## Arabidopsis thaliana HGL1 (Heteroglycan glucosidase 1)

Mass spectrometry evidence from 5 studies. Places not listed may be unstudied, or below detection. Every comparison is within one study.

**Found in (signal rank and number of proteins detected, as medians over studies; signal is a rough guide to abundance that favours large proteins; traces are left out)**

seed  no. 980 of 7800 (1 study)
leaf  no. 1600 of 3700 (1 study)
root  no. 2800 of 4800 (1 study)
whole plant  no. 5400 of 10000 (1 study)

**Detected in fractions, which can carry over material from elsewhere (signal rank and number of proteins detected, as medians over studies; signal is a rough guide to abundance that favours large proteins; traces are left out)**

seed, polysomes  no. 1700 of 6400 (1 study)
seed, monosomes  no. 1900 of 6300 (1 study)

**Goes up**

Cvi-0 vs Col-0, imbibed seeds, monosomal fraction, in seeds of Arabidopsis thaliana accession Cvi-0 vs seeds of Arabidopsis thaliana accession Col-0: 2.2x (n=3)
Cvi-0 vs Col-0, imbibed seeds, polysomal fraction, in seeds of Arabidopsis thaliana accession Cvi-0 vs seeds of Arabidopsis thaliana accession Col-0: 2.3x (n=3)

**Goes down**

imbibed (48 h) vs freshly harvested seeds, polysomal fraction, in seeds of Arabidopsis thaliana accession Col-0: 2.7x (n=3)